## Eukaryotic initiation factor 4A-III (EIF4A3), Equus caballus

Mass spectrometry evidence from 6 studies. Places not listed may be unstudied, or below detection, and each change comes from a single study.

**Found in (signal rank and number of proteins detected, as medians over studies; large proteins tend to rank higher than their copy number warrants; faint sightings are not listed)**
* endometrium  rank 650 of 2000 (1 study)
* deep digital flexor tendon  rank 920 of 3900 (1 study)
* common digital extensor tendon  rank 940 of 3800 (1 study)
* superficial digital flexor tendon  rank 1000 of 4600 (1 study)
* articular cartilage  rank 960 of 3000 (1 study)
* myofibroblasts  rank 1000 of 3200 (1 study)
* right ventricle  rank 1900 of 4600 (1 study)
* left atrium  rank 1700 of 3500 (2 studies, 1200 to 2200)
* right atrium  rank 2100 of 4800 (1 study)
* left ventricle  rank 2100 of 4500 (1 study)